== Gossypium hirsutum Polygalacturonase (LOC107956745) [A0A1U8P9A1] ==

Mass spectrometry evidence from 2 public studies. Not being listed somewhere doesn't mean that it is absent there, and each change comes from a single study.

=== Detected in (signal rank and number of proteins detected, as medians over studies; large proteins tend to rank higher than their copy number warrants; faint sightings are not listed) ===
* mature pollen  #130 of 4400 (1 study)
* pollen  #300 of 810 (1 study)
* pollen, binucleate microspore stage  #1400 of 4500 (1 study)
* pollen, uninucleate microspore stage  #2900 of 4400 (1 study)
* pollen, tetrad stage  #3100 of 4400 (1 study)